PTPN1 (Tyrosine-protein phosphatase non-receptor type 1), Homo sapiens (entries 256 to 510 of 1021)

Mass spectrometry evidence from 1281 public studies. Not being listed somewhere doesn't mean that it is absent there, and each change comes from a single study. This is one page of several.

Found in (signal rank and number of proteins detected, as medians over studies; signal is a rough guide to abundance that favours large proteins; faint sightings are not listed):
* bone marrow mesenchymal stem cells [no. 1100 of 5500 (2 studies, 390 to 1900)]
* KMS-34 cells [no. 1100 of 4700 (1 study)]
* KM12SM cells [no. 1300 of 6700 (1 study)]
* HepAD38 cells [no. 1000 of 4400 (1 study)]
* cancer-associated fibroblasts [no. 1300 of 6700 (2 studies, 1100 to 1400)]
* EGI-1 cells [no. 1200 of 5800 (1 study)]
* SW620 cells [no. 1300 of 6500 (5 studies, 1100 to 2400)]
* RH36 cells [no. 1000 of 4300 (1 study)]
* TEX cells [no. 1300 of 6800 (1 study)]
* HPDE cells [no. 790 of 2500 (1 study)]
* MelJuSo cells [no. 1100 of 5000 (2 studies, 700 to 1500)]
* prostate cancer cells [no. 1400 of 8400 (2 studies, 610 to 2300)]
* HUVEC-CS cells [no. 1200 of 5900 (1 study)]
* HAP1 cells [no. 1300 of 7100 (10 studies, middle half 1100 to 2100)]
* BT-549 cells [no. 1200 of 5900 (4 studies, 740 to 2100)]
* CD4+ T cells [no. 1100 of 5200 (4 studies, 610 to 1400)]
* SQ20B cells [no. 900 of 3200 (1 study)]
* aortic endothelial cells [no. 1200 of 6100 (2 studies, 870 to 1600)]
* patient-derived tumoroids [no. 1300 of 6600 (1 study)]
* VM-Cub-1 cells [no. 780 of 2400 (1 study)]
* microglia [no. 1300 of 7200 (1 study)]
* SCC61 cells [no. 910 of 3300 (1 study)]
* MO3.13 cells [no. 780 of 2400 (2 studies, 580 to 990)]
* lung alveoli [no. 650 of 1700 (1 study)]
* HFFF-TERT fibroblasts [no. 1300 of 6900 (2 studies, 1300 to 1400)]
* colon cancer cells [no. 1300 of 6100 (1 study)]
* Hep3B2.1-7 cells [no. 1300 of 6600 (1 study)]
* OCI-Ly1 cells [no. 1400 of 7900 (1 study)]
* hESC-derived organoids [no. 1400 of 7200 (1 study)]
* TIG-3 cells [no. 1300 of 6700 (1 study)]
* stratum corneum [no. 960 of 3500 (1 study)]
* Burkitt lymphoma tumor [no. 1100 of 4900 (1 study)]
* CaOV3 cells [no. 1200 of 5000 (1 study)]
* blood outgrowth endothelial cells [no. 1500 of 8300 (1 study)]
* podocytes [no. 850 of 2700 (2 studies, 710 to 980)]
* NIH:OVCAR-3 cells [no. 1200 of 4900 (1 study)]
* cardiac endothelial cells [no. 1500 of 8400 (1 study)]
* SW1463 cells [no. 1500 of 8600 (1 study)]
* HCT116 cells [no. 1200 of 5400 (31 studies, middle half 990 to 1400)]
* SKOV3-IP1 cells [no. 1300 of 6300 (1 study)]
* HPAF-II cells [no. 860 of 2700 (3 studies, 720 to 1200)]
* testis [no. 1300 of 5700 (1 study)]
* HFF-1 cells (Homo sapiens with Human betaherpesvirus 5) [no. 1200 of 5100 (1 study)]
* bone marrow plasma cells [no. 1200 of 4900 (2 studies, 980 to 1400)]
* CD4+CCR6+ T cells [no. 1200 of 5000 (1 study)]
* acute myeloid leukemia cells [no. 1100 of 4300 (1 study)]
* NB4 cells [no. 1200 of 4900 (2 studies, 790 to 1500)]
* WPMY-1 cells [no. 930 of 3100 (1 study)]
* H441 cells [no. 1500 of 7600 (3 studies, 950 to 2100)]
* LM3 cells [no. 1200 of 5300 (1 study)]
* RD cells (Homo sapiens with Enterovirus A71) [no. 860 of 2600 (1 study)]
* Hs 766T cells [no. 880 of 2700 (1 study)]
* K562 cells [no. 1300 of 5900 (23 studies, middle half 910 to 1500)]
* MDA-MB-435 cells [no. 760 of 2000 (1 study)]
* HT-1080 cells [no. 1200 of 5000 (5 studies, 720 to 1700)]
* KM12 cells [no. 1300 of 5500 (2 studies, 1000 to 1500)]
* NCI-H1650 cells [no. 980 of 3300 (1 study)]
* placental villi (Homo sapiens with Zika virus) [no. 970 of 3200 (1 study)]
* LN-18 cells [no. 810 of 2300 (1 study)]
* skin-derived mast cells [no. 1100 of 4100 (1 study)]
* NCI-H2030 cells [no. 1300 of 5600 (2 studies, 1200 to 1300)]
* HEK293 Flp-In cells [no. 1600 of 8400 (1 study)]
* HMy2.C1R cells [no. 1500 of 7700 (1 study)]
* Panc-1 cells [no. 1300 of 6200 (6 studies, 350 to 2400)]
* KM12C cells [no. 1400 of 6800 (1 study)]
* HT-29 cells [no. 1500 of 7500 (5 studies, 560 to 2000)]
* HepG2 cells [no. 1300 of 5800 (21 studies, middle half 910 to 1400)]
* iPSC-derived podocytes [no. 1000 of 3400 (1 study)]
* AGS cells [no. 1300 of 5300 (3 studies, 690 to 2400)]
* THP-1 macrophages [no. 1200 of 4800 (8 studies, middle half 1000 to 1400)]
* SaOS-2 cells [no. 1300 of 5400 (2 studies, 650 to 1900)]
* epithelial cells [no. 920 of 2900 (1 study)]
* SW1710 cells [no. 870 of 2500 (1 study)]
* A549 cells (Homo sapiens with Influenza A virus) [no. 1500 of 7100 (4 studies, 1200 to 1900)]
* AML blasts [no. 1300 of 5800 (2 studies, 1000 to 1600)]
* HFFF-TERT fibroblasts (Homo sapiens with Human betaherpesvirus 5) [no. 1500 of 7000 (2 studies, 860 to 2000)]
* liver metastasis [no. 1500 of 7000 (1 study)]
* Caco-2 cells [no. 1200 of 4500 (7 studies, 630 to 2000)]
* A549 cells (Homo sapiens with Human adenovirus C serotype 5) [no. 1300 of 5600 (1 study)]
* U2OS cells [no. 1200 of 4800 (20 studies, middle half 900 to 1500)]
* pericytes (Homo sapiens with Human immunodeficiency virus 1 with Severe acute respiratory syndrome coronavirus 2) [no. 1400 of 6500 (1 study)]
* fibroblasts [no. 1300 of 5700 (6 studies, 730 to 1900)]
* placental villi [no. 1000 of 3200 (1 study)]
* DAOY cells [no. 1400 of 5900 (2 studies, 1200 to 1500)]
* HaCaT cells (Homo sapiens with Human alphaherpesvirus 1) [no. 1300 of 5800 (1 study)]
* liver endothelial cells [no. 1600 of 8400 (1 study)]
* PL45 cells [no. 880 of 2500 (1 study)]
* SCaBER cells [no. 1300 of 5400 (1 study)]
* melanoma [no. 1500 of 7300 (3 studies, 730 to 2200)]
* Ewing sarcoma xenograft tumors (Homo sapiens with Mus musculus) [no. 1300 of 5600 (1 study)]
* brain endothelial cells [no. 1600 of 8500 (1 study)]
* SH-SY5Y cells [no. 1500 of 7300 (14 studies, middle half 1400 to 1700)]
* WaGa cells (Homo sapiens with Merkel cell polyomavirus) [no. 1200 of 4200 (1 study)]
* leukemic stem/progenitor cells [no. 1600 of 7800 (1 study)]
* BJ fibroblasts [no. 900 of 2500 (1 study)]
* iPSC-derived astrocytes [no. 1500 of 6800 (4 studies, 980 to 1900)]
* mesenchymal stem cells [no. 1200 of 4800 (4 studies, 630 to 1700)]
* KG-1 cells [no. 1400 of 6000 (1 study)]
* PL-21 cells [no. 1400 of 5700 (1 study)]
* activated CD4+ T cells [no. 1100 of 3400 (1 study)]
* skin mast cells [no. 980 of 2900 (1 study)]
* 22Rv1 cells [no. 1400 of 6000 (5 studies, 650 to 2000)]
* SKM-1 cells [no. 1400 of 6000 (1 study)]
* PC-3 and PC-3M cells [no. 930 of 2600 (1 study)]
* Jurkat cells [no. 1400 of 6200 (17 studies, middle half 1200 to 2100)]
* pluripotent stem cell-derived neurons [no. 1200 of 4100 (1 study)]
* embryonic stem cells [no. 1500 of 7100 (6 studies, 1100 to 2400)]
* SK-MEL-239 cells [no. 1300 of 4700 (1 study)]
* pancreatic tumor [no. 1600 of 7600 (3 studies, 1400 to 1700)]
* NUGC-4 cells [no. 890 of 2300 (1 study)]
* RPMI-8226 cells [no. 1500 of 6200 (2 studies, 1300 to 1600)]
* hTERT-BJ-5ta fibroblasts [no. 890 of 2300 (1 study)]
* pancreatic cancer cells [no. 1500 of 6300 (3 studies, 680 to 1700)]
* blood neutrophils [no. 1200 of 3900 (8 studies, middle half 1000 to 1400)]
* IGROV1 cells [no. 1300 of 5200 (1 study)]
* breast tumor [no. 1200 of 4100 (7 studies, 690 to 2400)]
* pericytes (Homo sapiens with Severe acute respiratory syndrome coronavirus 2) [no. 1500 of 6500 (1 study)]
* amniotic fluid cells [no. 970 of 2700 (1 study)]
* A549 cells [no. 1500 of 6300 (26 studies, middle half 1200 to 1900)]
* MM6 cells [no. 1400 of 5900 (1 study)]
* SK-N-BE(2) cells (Homo sapiens with Human alphaherpesvirus 3) [no. 1400 of 5600 (1 study)]
* H1299 cells [no. 1600 of 7300 (3 studies, 720 to 2500)]
* triple-negative breast cancer cells [no. 900 of 2300 (1 study)]
* telencephalic organoids [no. 1500 of 5900 (1 study)]
* liver spheroids [no. 1500 of 5900 (1 study)]
* HK-2 cells (Homo sapiens with Severe acute respiratory syndrome coronavirus 2) [no. 1300 of 4300 (1 study)]
* olfactory neuroepithelial cells [no. 1000 of 2900 (1 study)]
* ME-1 cells [no. 1400 of 5800 (1 study)]
* Caki-1 cells [no. 1100 of 3400 (1 study)]
* placenta [no. 760 of 1600 (1 study)]
* HPAC cells [no. 1300 of 4300 (2 studies, 1200 to 1300)]
* CD8+ T cell clones [no. 1000 of 2800 (1 study)]
* mobilized peripheral blood CD34+ cells [no. 1800 of 8300 (1 study)]
* JSQ-3 cells [no. 1100 of 3300 (1 study)]
* 293T cells [no. 1400 of 5400 (2 studies, 1000 to 1800)]
* HFE cells [no. 790 of 1700 (1 study)]
* DKFZ-BT66 cells [no. 1500 of 5700 (1 study)]
* AsPC-1 cells [no. 1200 of 4000 (3 studies, 970 to 1300)]
* PC-3 cells [no. 1600 of 6400 (9 studies, middle half 1300 to 1700)]
* granulosa cells [no. 1200 of 4000 (4 studies, 950 to 2100)]
* T47D cells [no. 1300 of 4300 (8 studies, middle half 1000 to 1400)]
* CD8+ T cells [no. 1000 of 2800 (2 studies, 650 to 1400)]
* HFF-1 cells [no. 1300 of 4700 (4 studies, 1200 to 2100)]
* THP-1 cells (Homo sapiens with Semliki Forest virus) [no. 1400 of 4900 (1 study)]
* BE(2)-C cells [no. 1400 of 5400 (2 studies, 1100 to 1800)]
* MIA PaCa-2 cells [no. 1500 of 5600 (8 studies, middle half 1400 to 1800)]
* intermediate monocytes [no. 1300 of 4100 (1 study)]
* Mono-Mac-6 cells [no. 1500 of 6000 (1 study)]
* MCF10A cells [no. 1300 of 4500 (10 studies, middle half 1000 to 1700)]
* SK-OV-3 cells [no. 1300 of 4400 (4 studies, 900 to 2400)]
* SIG-M5 cells [no. 1500 of 5800 (1 study)]
* tumor-associated macrophages [no. 1400 of 4700 (2 studies, 1300 to 1400)]
* 1411H cells [no. 910 of 2100 (1 study)]
* T-ALL cells [no. 1400 of 4800 (2 studies, 1200 to 1600)]
* THP-1 cells [no. 1400 of 4800 (17 studies, middle half 1100 to 1500)]
* cardiac fibroblasts [no. 1100 of 3200 (2 studies, 1100 to 1200)]
* iPSC-derived cortical neurons [no. 1500 of 5500 (2 studies, 1400 to 1500)]
* perirhinal cortex [no. 1400 of 4900 (1 study)]
* fibroblasts (Homo sapiens with Murine respirovirus) [no. 1700 of 7300 (1 study)]
* bronchial epithelial cells [no. 1200 of 3700 (3 studies, 980 to 1500)]
* lung endothelial cells [no. 1900 of 8500 (1 study)]
* epithelium overlying fibroblastic foci [no. 1000 of 2500 (1 study)]
* ERα-CALUX cells [no. 1400 of 4700 (1 study)]
* memory T cells [no. 1500 of 5500 (1 study)]
* myoblasts [no. 1200 of 3400 (1 study)]
* dermal fibroblasts [no. 1500 of 5700 (9 studies, middle half 1100 to 1600)]
* SK-BR-3 cells [no. 1500 of 5600 (3 studies, 1200 to 1700)]
* HEK293 cells [no. 1600 of 6000 (46 studies, middle half 1200 to 1900)]
* HMEC-1 cells [no. 1200 of 3300 (1 study)]
* bone marrow stromal stem cells [no. 1200 of 3700 (1 study)]
* CCRF-CEM cells [no. 1200 of 3600 (1 study)]
* neural progenitor cells [no. 1800 of 7300 (3 studies, 1400 to 1800)]
* skin [no. 1500 of 5000 (4 studies, 860 to 2200)]
* HFFF2 cells [no. 1700 of 6700 (1 study)]
* MDA-MB-468 cells [no. 1600 of 6200 (4 studies, 1300 to 2200)]
* monocytes [no. 1100 of 3000 (3 studies, 670 to 1600)]
* myoblasts (Homo sapiens with Zika virus) [no. 1200 of 3300 (1 study)]
* iPSC-derived macrophages [no. 1400 of 4500 (4 studies, 730 to 3000)]
* induced regulatory T cells [no. 1200 of 3500 (1 study)]
* DKFZ-BT40 cells [no. 1600 of 5600 (1 study)]
* 143B cells [no. 1400 of 4500 (1 study)]
* MOLT-16 cells [no. 1200 of 3400 (1 study)]
* peripheral blood leukemia cells [no. 1600 of 5600 (3 studies, 1400 to 1600)]
* ovarian carcinoma [no. 1400 of 4400 (1 study)]
* chorionic villi [no. 820 of 1500 (1 study)]
* SW480 and SW620 cells [no. 1300 of 3700 (1 study)]
* gingival fibroblasts (Homo sapiens with Human alphaherpesvirus 1) [no. 1500 of 5200 (1 study)]
* kidney endothelial cells [no. 2000 of 8500 (1 study)]
* meibomian gland carcinoma cells [no. 1300 of 3800 (1 study)]
* BJ-5ta cells [no. 1700 of 6400 (1 study)]
* D283 Med cells [no. 2100 of 9600 (1 study)]
* fibroblastic foci [no. 1100 of 2700 (1 study)]
* mature scar [no. 810 of 1400 (1 study)]
* OMM2.5 cells [no. 1200 of 3400 (1 study)]
* peripheral blood AML blasts [no. 1600 of 5500 (1 study)]
* P12-ICHIKAWA cells [no. 1200 of 3300 (1 study)]
* stem cell-derived islets [no. 1500 of 4700 (1 study)]
* Ishikawa cells [no. 1600 of 5400 (2 studies, 1400 to 1700)]
* adipose tissue mast cells [no. 1200 of 3000 (1 study)]
* ECRF24 cells [no. 1200 of 3300 (1 study)]
* esophagus [no. 1300 of 3400 (5 studies, 440 to 2800)]
* SNU-387 cells [no. 1700 of 6300 (2 studies, 1600 to 1800)]
* ML-2 cells [no. 1700 of 5800 (1 study)]
* CFPAC-1 cells [no. 1000 of 2300 (1 study)]
* adrenal gland [no. 1800 of 6900 (2 studies)]
* neuroblastoma cells [no. 1400 of 3800 (1 study)]
* DLD-1 cells [no. 1400 of 4200 (8 studies, middle half 1200 to 1500)]
* SK-N-SH cells (Homo sapiens with Severe acute respiratory syndrome coronavirus 2) [no. 1500 of 4600 (1 study)]
* RPE1 cells [no. 1400 of 3800 (4 studies, 430 to 2000)]
* LNCaP AI cells [no. 1800 of 6700 (1 study)]
* skeletal muscle myotubes [no. 1300 of 3400 (2 studies, 860 to 1700)]
* HEK293T cells [no. 1600 of 5400 (43 studies, middle half 1100 to 1900)]
* ovarian tumor [no. 1900 of 7300 (3 studies, 1800 to 3000)]
* pluripotent stem cells [no. 1700 of 5600 (1 study)]
* iPSC-derived midbrain dopaminergic neurons [no. 1800 of 6800 (2 studies)]
* bone marrow leukemic blasts [no. 1000 of 2200 (1 study)]
* QBI-293 cells [no. 1900 of 7000 (1 study)]
* OCI-AML2 cells [no. 1600 of 5200 (2 studies, 1500 to 1700)]
* Flp-In 293 cells [no. 2000 of 7700 (1 study)]
* induced pluripotent stem cells [no. 1900 of 7300 (18 studies, middle half 1600 to 2200)]
* KARPAS-45 cells [no. 1300 of 3400 (1 study)]
* SUP-T1 cells [no. 1200 of 2700 (2 studies, 1100 to 1200)]
* KG-1a cells [no. 1700 of 6000 (1 study)]
* OV81.2 cells [no. 1900 of 7200 (1 study)]
* OE19 cells [no. 1300 of 3200 (1 study)]
* pancreatic neuroendocrine neoplasm [no. 1900 of 7000 (1 study)]
* tear fluid [no. 1300 of 3100 (2 studies, 400 to 2100)]
* alveolar type 2 epithelial cells [no. 1200 of 2600 (1 study)]
* HEL92.1.7 cells [no. 1700 of 5800 (1 study)]
* H4 neuroglioma cells [no. 1300 of 3500 (1 study)]
* GP2d cells [no. 1800 of 6200 (1 study)]
* MV4-11 cells [no. 1800 of 6300 (6 studies, 1300 to 3100)]
* Huh1 cells [no. 1800 of 5900 (2 studies, 1500 to 2000)]
* SK-N-BE(2)-C cells [no. 1600 of 4700 (1 study)]
* lung tumor [no. 1600 of 4700 (5 studies, 1000 to 2000)]
* internal thoracic artery endothelial cells [no. 1300 of 3000 (1 study)]
* regulatory T cells [no. 1300 of 3100 (1 study)]
* kidney [no. 1500 of 3900 (5 studies, 1300 to 2500)]
* CD3+ T cells [no. 1300 of 3100 (1 study)]
* cortical organoids [no. 1600 of 4900 (4 studies, 1200 to 2500)]
* BEAS-2B cells [no. 1200 of 2600 (3 studies, 600 to 1600)]
* circulating osteoprogenitor cells [no. 1200 of 2900 (1 study)]
* PeTa cells [no. 1400 of 3700 (1 study)]
* HSB-2 cells [no. 1400 of 3300 (1 study)]
* cerebral organoids [no. 1700 of 5400 (7 studies, 1100 to 2900)]
* AML cells [no. 1800 of 5800 (4 studies, 760 to 2100)]
* midbrain organoids [no. 1600 of 4400 (2 studies, 1400 to 1700)]
* MAST109 cells [no. 2200 of 8700 (1 study)]
* A549 cells (Homo sapiens with Influenza B virus) [no. 1700 of 5300 (1 study)]
* PEER cells [no. 1400 of 3400 (1 study)]
* NCI-H292 cells [no. 1100 of 2000 (1 study)]
* MM.1S cells [no. 1800 of 5900 (7 studies, 1700 to 2500)]
* MOLM-13 cells [no. 1700 of 4800 (4 studies, 1200 to 2600)]
* naive T cells [no. 1800 of 5400 (1 study)]
* breast cell lines [no. 1200 of 2300 (1 study)]